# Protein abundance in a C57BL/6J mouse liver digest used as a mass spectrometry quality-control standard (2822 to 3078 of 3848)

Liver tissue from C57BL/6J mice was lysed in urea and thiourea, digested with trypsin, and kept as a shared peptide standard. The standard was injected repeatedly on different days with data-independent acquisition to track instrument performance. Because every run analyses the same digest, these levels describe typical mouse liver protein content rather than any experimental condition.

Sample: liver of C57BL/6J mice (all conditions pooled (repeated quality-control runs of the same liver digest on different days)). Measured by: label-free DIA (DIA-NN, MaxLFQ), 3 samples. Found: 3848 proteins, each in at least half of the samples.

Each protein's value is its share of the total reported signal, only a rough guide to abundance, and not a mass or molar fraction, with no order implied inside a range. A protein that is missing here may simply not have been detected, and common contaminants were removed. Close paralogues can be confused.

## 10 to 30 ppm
• Aasdhppt – L-aminoadipate-semialdehyde dehydrogenase-phosphopantetheinyl transferase
• Abcb6 – ATP-binding cassette sub-family B member 6
• Abcd1 – ATP-binding cassette sub-family D member 1
• Abhd15 – Protein ABHD15
• Ablim1 – Actin-binding LIM protein 1
• Abraxas2 – BRISC complex subunit Abraxas 2
• Acot9 – Acyl-coenzyme A thioesterase 9, mitochondrial
• Acsl3 – Fatty acid CoA ligase Acsl3
• Agfg1 – Arf-GAP domain and FG repeat-containing protein 1
• Ago1 – Protein argonaute-1
• Agpat5 – 1-acyl-sn-glycerol-3-phosphate acyltransferase epsilon
• Akt1s1 – Proline-rich AKT1 substrate 1
• Anp32e – Acidic leucine-rich nuclear phosphoprotein 32 family member E
• Ap3d1 – AP-3 complex subunit delta-1
• Ap3s1 – AP-3 complex subunit sigma-1
• Appl1 – DCC-interacting protein 13-alpha
• Arhgap17 – Rho GTPase-activating protein 17
• Arhgef1 – Rho guanine nucleotide exchange factor 1
• Arih1 – E3 ubiquitin-protein ligase ARIH1
• Arl3 – ADP-ribosylation factor-like protein 3
• Arrb2 – Beta-arrestin-2
• Atp6v1c1 – V-type proton ATPase subunit C 1
• Atp6v1f – V-type proton ATPase subunit F
• Atp9b – Probable phospholipid-transporting ATPase IIB
• Atxn2 – Ataxin-2
• Baz1b – Tyrosine-protein kinase BAZ1B
• Bckdk – Branched-chain alpha-ketoacid dehydrogenase kinase
• Bclaf1 – Bcl-2-associated transcription factor 1
• Birc6 – Dual E2 ubiquitin-conjugating enzyme/E3 ubiquitin-protein ligase BIRC6
• Bnip3 – BCL2/adenovirus E1B 19 kDa protein-interacting protein 3
• Brk1 – Protein BRICK1
• Bzw2 – eIF5-mimic protein 1
• Casp7 – Caspase-7
• Casp8 – Caspase-8
• Cd2ap – CD2-associated protein
• Cdk5 – Cyclin-dependent kinase 5
• Cdk6 – Cyclin-dependent kinase 6
• Cert1 – Ceramide transfer protein
• Cfb – Complement factor B
• Cfh – Complement factor H
• Chmp1a – Charged multivesicular body protein 1a
• Ciao1 – Probable cytosolic iron-sulfur protein assembly protein CIAO1
• Ciao2a – Cytosolic iron-sulfur assembly component 2A
• Cnot3 – CCR4-NOT transcription complex subunit 3
• Cnpy3 – Protein canopy homolog 3
• Commd2 – COMM domain-containing protein 2
• Commd5 – COMM domain-containing protein 5
• Cox7a2l – Cytochrome c oxidase subunit 7A2-like, mitochondrial
• Cpeb2 – Cytoplasmic polyadenylation element-binding protein 2
• Cpped1 – Serine/threonine-protein phosphatase CPPED1
• Cpsf7 – Cleavage and polyadenylation specificity factor subunit 7
• Cstf1 – Cleavage stimulation factor subunit 1
• Dag1 – Dystroglycan 1
• Dennd5b – DENN domain-containing protein 5B
• Dmac2l – ATP synthase subunit s, mitochondrial
• Dnajb1 – DnaJ homolog subfamily B member 1
• Dnajc1 – DnaJ homolog subfamily C member 1
• Dtnb – Dystrobrevin beta
• Dync1li2 – Cytoplasmic dynein 1 light intermediate chain 2
• Eloa – Elongin-A
• Elp2 – Elongator complex protein 2
• Elp3 – Elongator complex protein 3
• Enoph1 – Enolase-phosphatase E1
• Eny2 – Transcription and mRNA export factor ENY2
• Exoc7 – Exocyst complex component 7
• Exosc5 – Exosome complex component RRP46
• F9 – Coagulation factor IX
• Fabp2 – Fatty acid-binding protein, intestinal
• Fam210b – Protein FAM210B, mitochondrial
• Fgf1 – Fibroblast growth factor 1
• Fhl1 – Four and a half LIM domains protein 1
• Fn3k – Fructosamine-3-kinase
• Galns – N-acetylgalactosamine-6-sulfatase
• Gdap2 – Ganglioside-induced differentiation-associated protein 2
• Gga1 – ADP-ribosylation factor-binding protein GGA1
• Golga3 – Golgin subfamily A member 3
• Gprin3 – G protein-regulated inducer of neurite outgrowth 3
• Grsf1 – G-rich sequence factor 1
• Gtf3c4 – General transcription factor 3C polypeptide 4
• Gtpbp1 – GTP-binding protein 1
• Gucy1b1 – Guanylate cyclase soluble subunit beta-1
• Guk1 – Guanylate kinase
• Hectd1 – E3 ubiquitin-protein ligase HECTD1
• Hectd3 – E3 ubiquitin-protein ligase HECTD3
• Hmgcr – 3-hydroxy-3-methylglutaryl-coenzyme A reductase
• Hmox1 – Heme oxygenase 1
• Hook3 – Protein Hook homolog 3
• Hspa14 – Heat shock 70 kDa protein 14
• Ifi204 – Interferon-activable protein 204
• Ik – Protein Red
• Inpp5f – Phosphatidylinositide phosphatase SAC2
• Itgal – Integrin alpha-L
• Itpr2 – Inositol 1,4,5-trisphosphate-gated calcium channel ITPR2
• Jpt2 – Jupiter microtubule associated homolog 2
• Kank2 – KN motif and ankyrin repeat domain-containing protein 2
• Kif13a – Kinesin-like protein KIF13A
• Lamtor1 – Ragulator complex protein LAMTOR1
• Lancl2 – LanC-like protein 2
• Lars2 – Probable leucine--tRNA ligase, mitochondrial
• Ldah – Lipid droplet-associated hydrolase
• Ldlr – Low-density lipoprotein receptor
• Lgalsl – Galectin-related protein
• Llgl2 – LLGL scribble cell polarity complex component 2
• Lnpk – Endoplasmic reticulum junction formation protein lunapark
• Lrrc40 – Leucine-rich repeat-containing protein 40
• Lsm2 – U6 snRNA-associated Sm-like protein LSm2
• Luc7l – Putative RNA-binding protein Luc7-like 1
• Lzic – Protein LZIC
• Manba – Beta-mannosidase
• Map2k3 – Dual specificity mitogen-activated protein kinase kinase 3
• Mbnl1 – Muscleblind-like protein 1
• Mif4gd – MIF4G domain-containing protein
• Mocs3 – Adenylyltransferase and sulfurtransferase MOCS3
• Mon2 – Protein MON2 homolog
• Mrpl28 – Large ribosomal subunit protein bL28m
• Mta3 – Metastasis-associated protein MTA3
• Mtif2 – Translation initiation factor IF-2, mitochondrial
• Mtnd5 – NADH-ubiquinone oxidoreductase chain 5
• Mtor – Serine/threonine-protein kinase mTOR
• Mtrex – Exosome RNA helicase MTR4
• Myo1g – Unconventional myosin-Ig
• Naalad2 – N-acetylated-alpha-linked acidic dipeptidase 2
• Ncbp1 – Nuclear cap-binding protein subunit 1
• Nck1 – SH2/SH3 adapter protein Nck1
• Ndufaf4 – NADH dehydrogenase [ubiquinone] 1 alpha subcomplex assembly factor 4
• Nectin2 – Nectin-2
• Nfia – Nuclear factor 1 A-type
• Ngly1 – Peptide-N(4)-(N-acetyl-beta-glucosaminyl)asparagine amidase
• Nop2 – 28S rRNA (cytosine-C(5))-methyltransferase
• Nt5c2 – Cytosolic purine 5'-nucleotidase
• Nt5c3a – Cytosolic 5'-nucleotidase 3A
• Ntan1 – Protein N-terminal asparagine amidohydrolase
• Nup85 – Nuclear pore complex protein Nup85
• Oasl1 – 2'-5'-oligoadenylate synthase-like protein 1
• Ocln – Occludin
• Ogt – UDP-N-acetylglucosamine--peptide N-acetylglucosaminyltransferase 110 kDa subunit
• Optn – Optineurin
• Orm1 – Alpha-1-acid glycoprotein 1
• Osbpl11 – Oxysterol-binding protein-related protein 11
• Osbpl8 – Oxysterol-binding protein-related protein 8
• Osgep – tRNA N6-adenosine threonylcarbamoyltransferase
• Oxa1l – Mitochondrial inner membrane protein OXA1L
• Pck2 – Phosphoenolpyruvate carboxykinase [GTP], mitochondrial
• Pea15 – Astrocytic phosphoprotein PEA-15
• Pgpep1 – Pyroglutamyl-peptidase 1
• Pi4ka – Phosphatidylinositol 4-kinase alpha
• Pik3r1 – Phosphatidylinositol 3-kinase regulatory subunit alpha
• Pik3r4 – Phosphoinositide 3-kinase regulatory subunit 4
• Pkp4 – Plakophilin-4
• Pla2g15 – Lysosomal phospholipase A and acyltransferase
• Plekha6 – Pleckstrin homology domain-containing family A member 6
• Plvap – Plasmalemma vesicle-associated protein
• Pnkd – Probable thioesterase PNKD
• Pnn – Pinin
• Ppl – Periplakin
• Ppm1g – Protein phosphatase 1G
• Ppp1r12a – Protein phosphatase 1 regulatory subunit 12A
• Prkra – Interferon-inducible double-stranded RNA-dependent protein kinase activator A
• Prox1 – Prospero homeobox protein 1
• Prpf31 – U4/U6 small nuclear ribonucleoprotein Prp31
• Prpf40a – Pre-mRNA-processing factor 40 homolog A
• Prpf6 – Pre-mRNA-processing factor 6
• Qrsl1 – Glutamyl-tRNA(Gln) amidotransferase subunit A, mitochondrial
• Rab3gap2 – Rab3 GTPase-activating protein non-catalytic subunit
• Rabgap1l – Rab GTPase-activating protein 1-like
• Rad21 – Double-strand-break repair protein rad21 homolog
• Rap2c – Ras-related protein Rap-2c
• Rapgef4 – Rap guanine nucleotide exchange factor 4
• Rbbp4 – Histone-binding protein RBBP4
• Rbmx – RNA-binding motif protein, X chromosome
• Rcn1 – Reticulocalbin-1
• Rcn2 – Reticulocalbin-2
• Rdh13 – Retinol dehydrogenase 13
• Rilp – Rab-interacting lysosomal protein
• Rnmt – mRNA cap guanine-N(7) methyltransferase
• Rpe – Ribulose-phosphate 3-epimerase
• Rsl1d1 – Ribosomal L1 domain-containing protein 1
• Rwdd4 – RWD domain-containing protein 4
• Rxra – Retinoic acid receptor RXR-alpha
• S100a1 – Protein S100-A1
• Saraf – Store-operated calcium entry-associated regulatory factor
• Sars2 – Serine--tRNA ligase, mitochondrial
• Sart3 – Spliceosome associated factor 3, U4/U6 recycling protein
• Sat2 – Thialysine N-epsilon-acetyltransferase
• Scfd2 – Sec1 family domain-containing protein 2
• Sdhd – Succinate dehydrogenase [ubiquinone] cytochrome b small subunit, mitochondrial
• Seh1l – Nucleoporin SEH1
• Septin4 – Septin-4
• Septin8 – Septin-8
• Serpinf2 – Alpha-2-antiplasmin
• Sf3b4 – Splicing factor 3B subunit 4
• Sgk2 – Serine/threonine-protein kinase Sgk2
• Sidt2 – SID1 transmembrane family member 2
• Slc1a2 – Excitatory amino acid transporter 2
• Slc25a32 – Solute carrier family 25 member 32
• Slc25a44 – Solute carrier family 25 member 44
• Slco1a1 – Solute carrier organic anion transporter family member 1A1
• Smap1 – Stromal membrane-associated protein 1
• Snap47 – Synaptosomal-associated protein 47
• Sod3 – Extracellular superoxide dismutase [Cu-Zn]
• Sorbs3 – Vinexin
• Spart – Spartin
• Sra1 – Steroid receptor RNA activator 1
• Srrm2 – Serine/arginine repetitive matrix protein 2
• St3gal1 – CMP-N-acetylneuraminate-beta-galactosamide-alpha-2,3-sialyltransferase 1
• Stard4 – StAR-related lipid transfer protein 4
• Strn3 – Striatin-3
• Supt16h – FACT complex subunit SPT16
• Susd2 – Sushi domain-containing protein 2
• Tatdn1 – Deoxyribonuclease TATDN1
• Tbc1d15 – TBC1 domain family member 15
• Tbc1d9b – TBC1 domain family member 9B
• Tefm – Transcription elongation factor, mitochondrial
• Tgtp2/Tgtp1 – T-cell-specific guanine nucleotide triphosphate-binding protein 2
• Thumpd1 – THUMP domain-containing protein 1
• Tjp3 – Tight junction protein ZO-3
• Tmed1 – Transmembrane emp24 domain-containing protein 1
• Tmem160 – Transmembrane protein 160
• Tmsb4x – Thymosin beta-4
• Tollip – Toll-interacting protein
• Tor1b – Torsin-1B
• Tp53rkb – EKC/KEOPS complex subunit Tp53rkb
• Tpd52 – Tumor protein D52
• Tprkb – EKC/KEOPS complex subunit Tprkb
• Trip12 – E3 ubiquitin-protein ligase TRIP12
• Trmt10c – tRNA methyltransferase 10 homolog C
• Tsnax – Translin-associated protein X
• Tstd3 – Thiosulfate sulfurtransferase/rhodanese-like domain-containing protein 3
• Txlna – Alpha-taxilin
• Txndc9 – Thioredoxin domain-containing protein 9
• Ubap2l – Ubiquitin-associated protein 2-like
• Ube2g1 – Ubiquitin-conjugating enzyme E2 G1
• Ube2h – Ubiquitin-conjugating enzyme E2 H
• Ube2j1 – Ubiquitin-conjugating enzyme E2 J1
• Ube2v2 – Ubiquitin-conjugating enzyme E2 variant 2
• Ubfd1 – Ubiquitin domain-containing protein UBFD1
• Ubxn4 – UBX domain-containing protein 4
• Unc45a – Protein unc-45 homolog A
• Usp24 – Ubiquitin carboxyl-terminal hydrolase 24
• Vamp7 – Vesicle-associated membrane protein 7
• Vmp1 – Vacuole membrane protein 1
• Vps36 – Vacuolar protein-sorting-associated protein 36
• Vtn – Vitronectin
• Washc1 – WASH complex subunit 1
• Wasl – Actin nucleation-promoting factor WASL
• Wdr26 – WD repeat-containing protein 26
• Wdr91 – WD repeat-containing protein 91
• Wrnip1 – ATPase WRNIP1
• Xpot – Exportin-T
• Xrn1 – 5'-3' exoribonuclease 1
• Xrn2 – 5'-3' exoribonuclease 2
• Ybx3 – Y-box-binding protein 3
• Ythdf3 – YTH domain-containing family protein 3
• Zc3h15 – Zinc finger CCCH domain-containing protein 15
• Zc3h18 – Zinc finger CCCH domain-containing protein 18
• Zfr – Zinc finger RNA-binding protein
• Zpr1 – Zinc finger protein ZPR1